Title: LOC100792137 – UDP-glucose 4-epimerase, Glycine max [I1LG74]

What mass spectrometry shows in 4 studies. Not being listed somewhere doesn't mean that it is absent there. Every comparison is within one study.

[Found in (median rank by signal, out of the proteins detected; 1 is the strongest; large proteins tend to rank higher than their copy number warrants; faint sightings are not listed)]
miso (microbial community with Glycine max) | rank 550 of 1200 (1 study)
seed | rank 1300 of 3500 (1 study)
alternative protein food | rank 1500 of 4300 (1 study)

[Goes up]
flooding (2 days) vs non-flooded, in wild type — roots including hypocotyl of 4-day-old soybean seedlings, cultivar Enrei — 1.5× (n=3)